Escherichia coli DNA recombination protein RmuC (rmuC)

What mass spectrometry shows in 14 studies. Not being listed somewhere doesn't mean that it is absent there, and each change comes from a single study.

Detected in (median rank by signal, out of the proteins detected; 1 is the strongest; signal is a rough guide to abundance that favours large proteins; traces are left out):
  biofilm | #1100 of 1800 (1 study)
  cultured cells (Escherichia coli with Escherichia virus T7) | #1400 of 2700 (1 study)
  cultured cells | #1400 of 2500 (9 studies, middle half 1100 to 1700)

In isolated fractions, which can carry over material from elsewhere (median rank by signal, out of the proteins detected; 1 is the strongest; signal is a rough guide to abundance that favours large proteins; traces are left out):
  cultured cells, membrane vesicles, gradient fraction 5 | #210 of 2000 (1 study)
  cultured cells, membrane vesicles, gradient fraction 4 | #220 of 2000 (1 study)
  cultured cells, membrane vesicles, gradient fraction 6 | #240 of 2000 (1 study)
  cultured cells, membrane vesicles, gradient fraction 3 | #270 of 1600 (1 study)
  cultured cells, membrane vesicles, gradient fraction 7 | #300 of 2000 (1 study)
  cultured cells, membranes | #300 of 2000 (1 study)
  cultured cells, membrane vesicles, gradient fraction 11 | #330 of 1900 (1 study)
  cultured cells, membrane vesicles | #330 of 1500 (1 study)
  cultured cells, membrane vesicles, gradient fraction 8 | #380 of 2000 (1 study)

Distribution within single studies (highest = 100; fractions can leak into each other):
  fractions of cultured cells: membrane vesicles, gradient fraction 4 100, membrane vesicles, gradient fraction 5 94, membrane vesicles, gradient fraction 6 79, membrane vesicles, gradient fraction 3 74, down to membrane vesicles 49

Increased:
  fur ryhB double deletion vs wild type, aerobic growth [uropathogenic Escherichia coli CFT073 cells grown in MOPS glucose minimal medium]: 1.6x (n=3)
  corramycin (0.125x MIC) vs DMSO [Escherichia coli ATCC 25922 cells grown in LB to early stationary phase]: 2.9x (n=4)

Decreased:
  lon E240K suppressor vs rnpA49 parent, both at 40 C [Escherichia coli K-12 MG1655 cultures]: 1.4x (n=2)
  recA deletion vs wild type, both treated with ciprofloxacin [Escherichia coli ATCC 25922 cultures in LB medium]: quantified only in wild type (n=6)